**BEL1, Homeobox protein BEL1 homolog in Arabidopsis thaliana**

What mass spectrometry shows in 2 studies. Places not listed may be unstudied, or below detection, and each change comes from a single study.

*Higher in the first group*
• nitrogen starvation vs control with nitrogen [Arabidopsis thaliana Col-0 plants]: 10-fold (n=4)

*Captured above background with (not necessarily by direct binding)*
• CHR4 pull-down vs YFP alone [GFP-trap pull-downs from nuclei of Arabidopsis thaliana shoot tissue]: quantified only in CHR4 bait (n=3)
• AP1 pull-down vs YFP alone [GFP-trap pull-downs from nuclei of Arabidopsis thaliana shoot tissue]: quantified only in AP1 bait (n=3)